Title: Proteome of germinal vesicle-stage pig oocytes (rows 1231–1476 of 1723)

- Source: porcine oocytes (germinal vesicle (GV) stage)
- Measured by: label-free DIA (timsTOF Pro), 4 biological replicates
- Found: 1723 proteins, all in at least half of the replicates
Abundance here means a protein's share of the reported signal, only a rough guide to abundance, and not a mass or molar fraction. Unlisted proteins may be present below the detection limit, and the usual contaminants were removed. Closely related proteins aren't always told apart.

1231. CYB5A – Cytochrome b5	120 ppm, detected in 2 of 4
1232. GSTZ1 – maleylacetoacetate isomerase	110 ppm, detected in 3 of 4
1233. AASDHPPT – L-aminoadipate-semialdehyde dehydrogenase-phosphopantetheinyl transferase	110 ppm, detected in 3 of 4
1234. SNRNP200 – Small nuclear ribonucleoprotein U5 subunit 200	110 ppm
1235. PDLIM5 – PDZ and LIM domain 5	110 ppm, detected in 3 of 4
1236. GNAI2 – G protein subunit alpha i2	110 ppm, detected in 3 of 4
1237. DPYSL2 – Dihydropyrimidinase-related protein 2	110 ppm
1238. DENR – Density-regulated protein	110 ppm, detected in 3 of 4
1239. A0A4X1V897 – Importin N-terminal domain-containing protein	110 ppm, detected in 3 of 4
1240. BUB1B – BUB1 mitotic checkpoint serine/threonine kinase B	110 ppm
1241. APRT – Adenine phosphoribosyltransferase	110 ppm
1242. GCLM – GCS light chain	110 ppm, detected in 2 of 4
1243. PRC1 – Protein regulator of cytokinesis 1	110 ppm
1244. SLC30A9 – Zinc transporter 9	110 ppm
1245. A0A481B5T2 – Hydroxysteroid dehydrogenase-like protein 2 isoform 1	110 ppm, detected in 3 of 4
1246. A0A480J4Z4 – DnaJ homolog subfamily C member 11	110 ppm, detected in 3 of 4
1247. TATDN1 – TatD DNase domain containing 1	110 ppm
1248. ABHD16A – Phosphatidylserine lipase ABHD16A	110 ppm, detected in 3 of 4
1249. CIT – non-specific serine/threonine protein kinase	110 ppm, detected in 3 of 4
1250. CLCC1 – Chloride channel CLIC-like protein 1	110 ppm, detected in 2 of 4
1251. SNRPA1 – Small nuclear ribonucleoprotein polypeptide A'	110 ppm, detected in 3 of 4
1252. A0A4X1W3B4 – tRNA pseudouridine synthase	110 ppm, detected in 3 of 4
1253. ATP1A3 – ATPase Na+/K+ transporting subunit alpha 3	110 ppm
1254. A0A480VNC1 – B-cell receptor-associated protein	110 ppm, detected in 3 of 4
1255. IBA57 – CAF17 transferase	110 ppm, detected in 3 of 4
1256. LPIN2 – phosphatidate phosphatase	110 ppm, detected in 3 of 4
1257. A0A480MRN4 – Lysosomal alpha-glucosidase isoform X1	110 ppm, detected in 2 of 4
1258. HBS1L – HBS1-like protein	110 ppm, detected in 2 of 4
1259. A0A480LZI7 – Putative hydroxypyruvate isomerase	110 ppm, detected in 3 of 4
1260. FUBP1 – Far upstream element binding protein 1	110 ppm
1261. NAP1L4 – Nucleosome assembly protein 1 like 4	110 ppm, detected in 2 of 4
1262. A0A4X1V354 – Neutral ceramidase	110 ppm, detected in 3 of 4
1263. ACSS2 – propionate--CoA ligase	110 ppm, detected in 3 of 4
1264. GLG1 – Golgi apparatus protein 1	110 ppm, detected in 2 of 4
1265. FASN – Fatty acid synthase	110 ppm
1266. PGM2 – Phosphoglucomutase 2	110 ppm
1267. PIGU – Phosphatidylinositol glycan anchor biosynthesis class U	110 ppm
1268. PSMA5 – Proteasome subunit alpha type	110 ppm, detected in 2 of 4
1269. WDR44 – WD repeat domain 44	110 ppm, detected in 3 of 4
1270. H1foo – Oocyte-specific H1 histone	110 ppm, detected in 3 of 4
1271. GOLGA2 – Golgin A2	110 ppm, detected in 3 of 4
1272. CEP192 – Centrosomal protein 192	100 ppm, detected in 3 of 4
1273. PSMB1 – Proteasome subunit beta	100 ppm, detected in 2 of 4
1274. A0A480I1J1 – Complement C4-A	100 ppm, detected in 3 of 4
1275. RRM1 – Ribonucleoside-diphosphate reductase	100 ppm, detected in 3 of 4
1276. NT5C2 – 5'-nucleotidase, cytosolic II	100 ppm, detected in 3 of 4
1277. RPL32 – 60S ribosomal protein L32	100 ppm, detected in 2 of 4
1278. JMJD7 – JmjC domain-containing protein 7	100 ppm, detected in 3 of 4
1279. AARSD1 – Alanyl-tRNA editing protein Aarsd1	100 ppm, detected in 3 of 4
1280. INTS14 – Integrator complex subunit 14	100 ppm, detected in 3 of 4
1281. NDUFB9 – NADH dehydrogenase [ubiquinone] 1 beta subcomplex subunit 9	100 ppm, detected in 3 of 4
1282. A0A480HN04 – Exportin-7	100 ppm, detected in 3 of 4
1283. SDCBP – Syndecan binding protein	100 ppm, detected in 3 of 4
1284. A0A480JYS1 – NADH dehydrogenase [ubiquinone] iron-sulfur protein 2, mitochondrial	100 ppm, detected in 2 of 4
1285. A0A480III7 – Staphylococcal nuclease domain-containing protein 1	100 ppm
1286. UBQLN1 – Ubiquilin 1	100 ppm, detected in 3 of 4
1287. HNRNPL – Heterogeneous nuclear ribonucleoprotein L	100 ppm, detected in 3 of 4
1288. PHKA2 – Phosphorylase b kinase regulatory subunit	100 ppm, detected in 2 of 4
1289. TESC – Tescalcin	100 ppm, detected in 3 of 4
1290. A0A480EE60 – Nucleophosmin	100 ppm
1291. A0A480J0J0 – Prostacyclin synthase	100 ppm, detected in 3 of 4
1292. COX7A1 – Cytochrome c oxidase subunit 7A1, mitochondrial	100 ppm, detected in 2 of 4
1293. PACSIN2 – Protein kinase C and casein kinase substrate in neurons 2	100 ppm, detected in 3 of 4
1294. SMIM12 – Small integral membrane protein 12	100 ppm
1295. A0A480W0D4 – Heterogeneous nuclear ribonucleoprotein A3 isoform a	99 ppm
1296. NANS – N-acetylneuraminate synthase	99 ppm, detected in 2 of 4
1297. ABCF1 – ATP-binding cassette sub-family F member 1	99 ppm, detected in 3 of 4
1298. A0A480JJ72 – NAD-dependent protein deacylase sirtuin-5, mitochondrial	99 ppm, detected in 2 of 4
1299. PEX14 – Peroxisomal membrane protein PEX14	99 ppm, detected in 3 of 4
1300. BAG6 – Large proline-rich protein BAG6	99 ppm, detected in 3 of 4
1301. HNRNPA1 – Heterogeneous nuclear ribonucleoprotein A1	98 ppm
1302. AGFG1 – ArfGAP with FG repeats 1	97 ppm, detected in 3 of 4
1303. A0A480VI30 – Tudor domain-containing protein 1 isoform X3	97 ppm, detected in 3 of 4
1304. LNPEP – Leucyl/cystinyl aminopeptidase	97 ppm, detected in 3 of 4
1305. OSBPL9 – Oxysterol-binding protein	96 ppm, detected in 2 of 4
1306. A0A480QM13 – Non-receptor tyrosine-protein kinase TNK1 isoform X1	96 ppm, detected in 3 of 4
1307. LOC100626015 – SpaA domain-containing protein	96 ppm, detected in 3 of 4
1308. A0A480TX95 – Zinc finger protein ZPR1 isoform 1	96 ppm, detected in 3 of 4
1309. A0A286ZRZ6 – F-box domain-containing protein	96 ppm, detected in 3 of 4
1310. TRAPPC4 – Trafficking protein particle complex subunit	95 ppm, detected in 3 of 4
1311. BCAP29 – B-cell receptor-associated protein	95 ppm
1312. DPM1 – Dolichol-phosphate mannosyltransferase subunit 1	95 ppm, detected in 3 of 4
1313. A0A4X1UBQ0 – Hematopoietic prostaglandin D synthase	94 ppm, detected in 2 of 4
1314. SNRPD1 – Small nuclear ribonucleoprotein Sm D1	94 ppm
1315. A0A480Z815 – NPC intracellular cholesterol transporter 1	94 ppm, detected in 3 of 4
1316. TRAPPC11 – Trafficking protein particle complex subunit 11	94 ppm, detected in 3 of 4
1317. CDH1 – Cadherin-1	94 ppm, detected in 3 of 4
1318. LSM1 – U6 snRNA-associated Sm-like protein LSm1	94 ppm, detected in 3 of 4
1319. DDHD1 – DDHD domain containing 1	93 ppm
1320. ENTPD5 – Ectonucleoside triphosphate diphosphohydrolase 5 (inactive)	93 ppm, detected in 2 of 4
1321. ITCH – E3 ubiquitin-protein ligase	93 ppm, detected in 3 of 4
1322. A0A480PVW7 – Nucleotide triphosphate diphosphatase NUDT15 isoform 1	92 ppm, detected in 3 of 4
1323. TMEM70 – Transmembrane protein 70	92 ppm, detected in 3 of 4
1324. A0A480K5T0 – 26S proteasome non-ATPase regulatory subunit 11	92 ppm
1325. DCTN4 – Dynactin subunit 4	92 ppm, detected in 2 of 4
1326. SLC25A15 – Solute carrier family 25 member 15	92 ppm, detected in 2 of 4
1327. PFDN5 – Prefoldin subunit 5	91 ppm, detected in 3 of 4
1328. LAD1 – Ladinin 1	91 ppm, detected in 3 of 4
1329. A0A480V4L8 – Signal recognition particle receptor subunit beta	91 ppm, detected in 3 of 4
1330. A0A480TJR2 – Eukaryotic translation initiation factor 3 subunit E	90 ppm, detected in 2 of 4
1331. NAE1 – NEDD8-activating enzyme E1 regulatory subunit	90 ppm
1332. A0A480T0X9 – Testin	90 ppm, detected in 3 of 4
1333. YBX1 – Y-box binding protein 1	90 ppm
1334. CSNK2A1 – Casein kinase II subunit alpha isoform X1	89 ppm, detected in 3 of 4
1335. VPS26C – Down syndrome critical region protein 3 isoform 1	89 ppm, detected in 3 of 4
1336. RNPEP – Aminopeptidase B isoform a	89 ppm, detected in 3 of 4
1337. SNRPN – Small nuclear ribonucleoprotein-associated protein	89 ppm, detected in 3 of 4
1338. TRIM28 – Tripartite motif containing 28	88 ppm
1339. A0A481DAQ0 – Bifunctional purine biosynthesis protein ATIC	88 ppm
1340. ASPSCR1 – ASPSCR1 tether for SLC2A4, UBX domain containing	88 ppm, detected in 3 of 4
1341. RDH14 – Retinol dehydrogenase 14	87 ppm, detected in 3 of 4
1342. PIP4K2C – Phosphatidylinositol-5-phosphate 4-kinase, type II, gamma	87 ppm, detected in 2 of 4
1343. MAPK1 – Mitogen-activated protein kinase	87 ppm, detected in 2 of 4
1344. A0A8D0ILC4 – BAAT_C domain-containing protein	86 ppm, detected in 2 of 4
1345. SEPHS2 – Selenide, water dikinase 2	86 ppm, detected in 3 of 4
1346. KTN1 – Kinectin 1	86 ppm, detected in 3 of 4
1347. A0A480SFR1 – Glycine--tRNA ligase	86 ppm, detected in 3 of 4
1348. PITHD1 – PITH domain containing 1	85 ppm, detected in 2 of 4
1349. PDCD6 – Programmed cell death 6	85 ppm, detected in 2 of 4
1350. A0A480LQL7 – Myosin regulatory light chain 12B	85 ppm
1351. A0A4X1T4G1 – HTH TFE/IIEalpha-type domain-containing protein	85 ppm, detected in 3 of 4
1352. A0A4X1VAF5 – Vesicle transport protein GOT1B	84 ppm, detected in 3 of 4
1353. PI4KA – 1-phosphatidylinositol 4-kinase	84 ppm, detected in 3 of 4
1354. SNX30 – Sorting nexin-30	84 ppm, detected in 3 of 4
1355. PISD – Phosphatidylserine decarboxylase proenzyme, mitochondrial	84 ppm, detected in 3 of 4
1356. SLC25A22 – Solute carrier family 25 (Mitochondrial carrier: glutamate), member 22	84 ppm, detected in 2 of 4
1357. DNLZ – DNL-type zinc finger	83 ppm, detected in 3 of 4
1358. DYNLT1 – Dynein light chain Tctex-type 1	83 ppm, detected in 3 of 4
1359. MON1B – Vacuolar fusion protein MON1 homolog	82 ppm, detected in 2 of 4
1360. KPNA2 – Importin subunit alpha	82 ppm
1361. A0A8D0PFB8 – Cofilin-1	81 ppm
1362. IGFBP7 – Insulin-like growth factor binding protein 7 splice variant IGFBP7-609	81 ppm, detected in 3 of 4
1363. ENAH – ENAH actin regulator	81 ppm
1364. GEMIN5 – Gem nuclear organelle associated protein 5	81 ppm, detected in 3 of 4
1365. HPF1 – Histone PARylation factor 1	80 ppm, detected in 3 of 4
1366. SYPL1 – Synaptophysin like 1	80 ppm, detected in 2 of 4
1367. CHORDC1 – Cysteine and histidine-rich domain (CHORD) containing 1	80 ppm, detected in 3 of 4
1368. LGALS3 – Galectin	79 ppm, detected in 2 of 4
1369. SLC25A32 – Solute carrier family 25 member 32	79 ppm, detected in 3 of 4
1370. EIF3I – Eukaryotic translation initiation factor 3 subunit I	79 ppm, detected in 2 of 4
1371. AVEN – Apoptosis and caspase activation inhibitor	79 ppm, detected in 3 of 4
1372. ALDH18A1 – Delta-1-pyrroline-5-carboxylate synthase	79 ppm, detected in 3 of 4
1373. AHSG – Alpha-2-HS-glycoprotein	79 ppm, detected in 3 of 4
1374. BABAM1 – BRISC and BRCA1-A complex member 1	79 ppm, detected in 3 of 4
1375. TCEA3 – Transcription elongation factor	79 ppm
1376. RHOG – Ras homolog family member G	79 ppm, detected in 3 of 4
1377. GSPT1 – G1 to S phase transition 1	78 ppm, detected in 2 of 4
1378. PCMT1 – Protein-L-isoaspartate O-methyltransferase	78 ppm, detected in 3 of 4
1379. MAP2K1 – Dual specificity mitogen-activated protein kinase kinase 1	78 ppm, detected in 3 of 4
1380. PDE6D – Retinal rod rhodopsin-sensitive cGMP 3',5'-cyclic phosphodiesterase subunit delta	76 ppm, detected in 3 of 4
1381. A0A481ATB2 – Alpha-1-antitrypsin	75 ppm, detected in 2 of 4
1382. DENND11 – DENN domain-containing protein 11	75 ppm, detected in 2 of 4
1383. ARPC1B – Actin-related protein 2/3 complex subunit	74 ppm, detected in 3 of 4
1384. A0A481C3R6 – Pre-mRNA-processing-splicing factor 8 isoform X1	74 ppm, detected in 2 of 4
1385. SNAP23 – Synaptosomal-associated protein	74 ppm, detected in 2 of 4
1386. A0A480KZ82 – F-box only protein 7 isoform 2	74 ppm, detected in 3 of 4
1387. TSFM – Elongation factor Ts, mitochondrial	74 ppm, detected in 2 of 4
1388. A0A286ZS80 – peptidylprolyl isomerase	74 ppm, detected in 3 of 4
1389. ZW10 – Zw10 kinetochore protein	74 ppm, detected in 2 of 4
1390. A0A480HR27 – Protein-serine/threonine kinase	74 ppm, detected in 2 of 4
1391. U2AF1 – Splicing factor U2AF 35 kDa subunit	73 ppm, detected in 3 of 4
1392. COPS7B – COP9 signalosome subunit 7B	73 ppm, detected in 3 of 4
1393. A0A480NGT9 – Transportin-3 isoform 1	72 ppm, detected in 3 of 4
1394. ESPL1 – separase	72 ppm, detected in 3 of 4
1395. UBA3 – NEDD8-activating enzyme E1 catalytic subunit	72 ppm, detected in 3 of 4
1396. AP3M1 – Adaptor-related protein complex 3, mu 1 subunit	72 ppm, detected in 3 of 4
1397. A0A287A765 – Importin-9	71 ppm
1398. CTSB – Cathepsin B	71 ppm
1399. WEE2 – Wee1-like protein kinase	71 ppm, detected in 3 of 4
1400. A0A4X1T0Z6 – TCPZ protein	71 ppm
1401. CLINT1 – Clathrin interactor 1	71 ppm, detected in 3 of 4
1402. A1BG – Alpha-1B-glycoprotein	70 ppm, detected in 3 of 4
1403. RPS14 – 40S ribosomal protein S14	70 ppm, detected in 2 of 4
1404. NCKIPSD – NCK interacting protein with SH3 domain	70 ppm, detected in 2 of 4
1405. NHLRC3 – NHL repeat containing 3	70 ppm, detected in 2 of 4
1406. ARF6 – ADP-ribosylation factor 6	70 ppm, detected in 2 of 4
1407. RPS16 – 40S ribosomal protein S16	70 ppm, detected in 3 of 4
1408. PSMA6 – Proteasome subunit alpha type	69 ppm, detected in 3 of 4
1409. CAMK2D – calcium/calmodulin-dependent protein kinase	69 ppm, detected in 3 of 4
1410. MCM4 – DNA replication licensing factor MCM4	69 ppm, detected in 3 of 4
1411. AASS – Aminoadipate-semialdehyde synthase	69 ppm, detected in 3 of 4
1412. CAB39 – Calcium binding protein 39	68 ppm, detected in 2 of 4
1413. AKIRIN2 – Akirin-2	68 ppm, detected in 3 of 4
1414. A0A480HZT8 – Transforming acidic coiled-coil-containing protein 3	68 ppm, detected in 3 of 4
1415. RPS24 – 40S ribosomal protein S24	68 ppm, detected in 3 of 4
1416. COX3 – Cytochrome c oxidase subunit 3	68 ppm, detected in 3 of 4
1417. A0A480S8I4 – Caprin-2 isoform 6	68 ppm, detected in 2 of 4
1418. SGF29 – SAGA complex associated factor 29	68 ppm, detected in 3 of 4
1419. GSK3B – Glycogen synthase kinase-3 beta	68 ppm, detected in 3 of 4
1420. PCBP1 – Poly(rC) binding protein 1	68 ppm, detected in 3 of 4
1421. UMPS – Uridine 5'-monophosphate synthase	68 ppm, detected in 3 of 4
1422. A0A480LTH9 – Trafficking protein particle complex subunit 12	67 ppm
1423. TBC1D15 – TBC1 domain family member 15	67 ppm, detected in 3 of 4
1424. A0A4X1TYE6 – SWIM-type domain-containing protein	67 ppm, detected in 3 of 4
1425. FLOT2 – Flotillin	66 ppm, detected in 2 of 4
1426. ACSS3 – propionate--CoA ligase	66 ppm, detected in 3 of 4
1427. NAGK – N-acetyl-D-glucosamine kinase	66 ppm, detected in 2 of 4
1428. A0A480KE17 – Eukaryotic translation initiation factor 2 subunit 2 isoform 1	66 ppm, detected in 3 of 4
1429. A0A8D0I0L7 – Elongation factor Tu	65 ppm, detected in 3 of 4
1430. EIF3F – Eukaryotic translation initiation factor 3 subunit F	65 ppm, detected in 2 of 4
1431. RUFY3 – Protein RUFY3 isoform X4	65 ppm, detected in 2 of 4
1432. CLIC1 – Chloride intracellular channel protein	65 ppm, detected in 3 of 4
1433. UCHL3 – Ubiquitin carboxyl-terminal hydrolase	64 ppm, detected in 3 of 4
1434. PSMD7 – Proteasome 26S subunit, non-ATPase 7	64 ppm, detected in 2 of 4
1435. A0A4X1V8D9 – Dihydropteridine reductase	64 ppm, detected in 2 of 4
1436. A0A480DNV8 – UV excision repair protein RAD23	64 ppm, detected in 2 of 4
1437. A0A480UJV9 – Sorbitol dehydrogenase	64 ppm, detected in 2 of 4
1438. ATOX1 – Antioxidant 1 copper chaperone	64 ppm, detected in 2 of 4
1439. PSMF1 – Proteasome inhibitor PI31 subunit	63 ppm, detected in 3 of 4
1440. NUDC – Nuclear migration protein nudC	63 ppm
1441. ATG4B – Cysteine protease	63 ppm, detected in 2 of 4
1442. ARL6IP1 – ADP ribosylation factor like GTPase 6 interacting protein 1	63 ppm, detected in 2 of 4
1443. SERPINH1 – Serpin H1	62 ppm, detected in 3 of 4
1444. A0A480VFI2 – Serine-threonine kinase receptor-associated protein	62 ppm, detected in 2 of 4
1445. XRCC6 – X-ray repair cross complementing 6	62 ppm, detected in 2 of 4
1446. EIF5 – Eukaryotic translation initiation factor 5	62 ppm, detected in 3 of 4
1447. CDS2 – Phosphatidate cytidylyltransferase	61 ppm, detected in 3 of 4
1448. A0A8D1AJR7 – Plasmolipin	61 ppm, detected in 2 of 4
1449. A0A480DGG1 – Mitochondrial fission regulator	61 ppm, detected in 3 of 4
1450. ATXN2L – Ataxin 2 like	61 ppm, detected in 2 of 4
1451. RABEP1 – Rabaptin, RAB GTPase binding effector protein 1	61 ppm, detected in 2 of 4
1452. PGP – Phosphoglycolate phosphatase	60 ppm, detected in 2 of 4
1453. STX18 – Syntaxin-18	60 ppm, detected in 2 of 4
1454. ERP44 – Endoplasmic reticulum protein 44	60 ppm, detected in 3 of 4
1455. CNBP – CCHC-type zinc finger nucleic acid binding protein	60 ppm
1456. GAP43 – Neuromodulin	59 ppm, detected in 3 of 4
1457. DHX15 – RNA helicase	59 ppm, detected in 2 of 4
1458. A0A480EV23 – Calpain-1 catalytic subunit	58 ppm, detected in 3 of 4
1459. OSTF1 – Osteoclast-stimulating factor 1	58 ppm, detected in 2 of 4
1460. HGS – Hepatocyte growth factor-regulated tyrosine kinase substrate	58 ppm, detected in 3 of 4
1461. STX5 – Syntaxin 5	58 ppm, detected in 3 of 4
1462. MCM2 – DNA replication licensing factor MCM2	57 ppm, detected in 2 of 4
1463. A0A480JLX9 – Early endosome antigen 1	57 ppm, detected in 2 of 4
1464. MFN1 – Mitofusin 1	57 ppm, detected in 2 of 4
1465. PLD6 – Phospholipase D family member 6	56 ppm, detected in 2 of 4
1466. SENP8 – SUMO peptidase family member, NEDD8 specific	56 ppm, detected in 2 of 4
1467. CUL1 – Cullin 1	55 ppm, detected in 2 of 4
1468. LOC100523684 – Tubulin-specific chaperone cofactor E-like protein	55 ppm, detected in 2 of 4
1469. GLS2 – glutaminase	55 ppm, detected in 2 of 4
1470. TJP2 – Tight junction protein 2	54 ppm, detected in 3 of 4
1471. LONP2 – Lon protease homolog 2, peroxisomal	54 ppm, detected in 3 of 4
1472. PRIM2 – DNA primase large subunit	54 ppm, detected in 3 of 4
1473. NDRG3 – Protein NDRG3	54 ppm, detected in 3 of 4
1474. COQ6 – Ubiquinone biosynthesis monooxygenase COQ6, mitochondrial	53 ppm, detected in 2 of 4
1475. SAP30 – Sin3A associated protein 30	53 ppm, detected in 2 of 4
1476. A0A8D0J2L4 – 14_3_3 domain-containing protein	53 ppm, detected in 2 of 4